# Cdc45 – CDC45 cell division cycle 45-like (S. cerevisiae), Rattus norvegicus

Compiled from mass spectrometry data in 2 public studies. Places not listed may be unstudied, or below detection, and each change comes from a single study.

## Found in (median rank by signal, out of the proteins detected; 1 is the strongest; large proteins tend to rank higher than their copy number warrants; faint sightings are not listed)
• heart primordium; no. 4700 of 7200 (1 study)

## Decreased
• thapsigargin 200 nM (16 h) vs untreated [rat INS-1E insulinoma cells]: 1.8-fold (n=2)
• thapsigargin 200 nM (24 h) vs untreated [rat INS-1E insulinoma cells]: 2-fold (n=2)